**prsA – Ribose-phosphate pyrophosphokinase, Rhizobium favelukesii [W6RE42]**

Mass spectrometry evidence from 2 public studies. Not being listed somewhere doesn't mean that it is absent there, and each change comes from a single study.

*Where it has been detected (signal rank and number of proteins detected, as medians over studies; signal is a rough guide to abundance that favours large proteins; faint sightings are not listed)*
* cultured cells [#380 of 3300 (1 study)]

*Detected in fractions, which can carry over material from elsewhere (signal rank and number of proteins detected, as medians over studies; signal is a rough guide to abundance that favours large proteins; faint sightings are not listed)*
* cultured cells, membranes [#150 of 2800 (1 study)]
* cultured cells, cytosol [#310 of 1800 (1 study)]